**Lipid mediators and free fatty acids in human EDTA plasma before aspirin intake**

Healthy adults donated blood into EDTA tubes, which block coagulation. The tubes were spun at once to give plasma, and lipid mediators were measured by targeted LC-MS/MS. These samples were taken at baseline, before a week of daily 500 mg acetylsalicylic acid (aspirin), which irreversibly inhibits cyclooxygenase and so blocks platelet thromboxane synthesis.

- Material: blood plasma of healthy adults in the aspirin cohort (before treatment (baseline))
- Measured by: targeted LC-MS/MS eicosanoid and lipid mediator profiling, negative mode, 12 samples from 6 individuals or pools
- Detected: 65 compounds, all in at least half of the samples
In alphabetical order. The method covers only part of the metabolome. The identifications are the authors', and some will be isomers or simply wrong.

- 11,12-DiHETrE
- 12,13-DiHOME
- 12-HETE or 8-HETE
- 13-HOTrE
- 13-OxoODE
- 14,15-DiHETrE
- 14,15-EET
- 15-deoxy-PGJ2
- 15-HETE
- 16-HETE
- 17,18-DiHETE
- 18-HEPE
- 18-HETE
- 19-HETE
- 20-HETE
- 22-HDoHE
- 5,6-EET
- 5-HETE
- 9,10-DiHOME
- 9-HOTrE
- 9-HpODE
- Adrenic acid
- alpha-Linolenic acid
- Arachidonic acid
- Cholic acid
- Deoxycholic acid
- DHA
- Dihomo-gamma-linolenic acid
- Docosapentaenoic acid
- DPA
- EPA
- gamma-Linolenic acid
- Glycocholic acid
- Glycodeoxycholic acid
- HHTrE
- HpODE
- Linoleic acid
- LPC 0:0/18:2
- LPC 0:0/20:4
- LPC 0:0/20:5
- LPC 0:0/22:5
- LPC 0:0/22:6
- LPC 18:2/0:0
- LPC 20:4/0:0
- LPC 20:5/0:0
- LPC 22:5/0:0
- LPC 22:6/0:0
- LPE 0:0/16:0
- LPE 0:0/18:1
- LPE 0:0/18:2
- LPE 0:0/20:4
- LPE 0:0/20:5
- LPE 0:0/22:6
- LPE 16:0/0:0
- LPE 18:1/0:0
- LPE 18:2/0:0
- LPE 20:4/0:0
- LPE 20:5/0:0
- LPE 22:6/0:0
- LTB4 or 12-epi-LTB4
- Oleic acid
- Palmitic acid
- PGE2
- S1P
- TXB2

Besides eicosanoids from the cyclooxygenase, lipoxygenase and cytochrome P450 pathways, the panel covers free polyunsaturated fatty acids, lysophosphatidylcholines and lysophosphatidylethanolamines, bile acids and sphingosine-1-phosphate. Some names cover more than one isomer, such as 12-HETE or 8-HETE, because these were not resolved. The 12 samples come from only 6 people, so they are not independent individuals.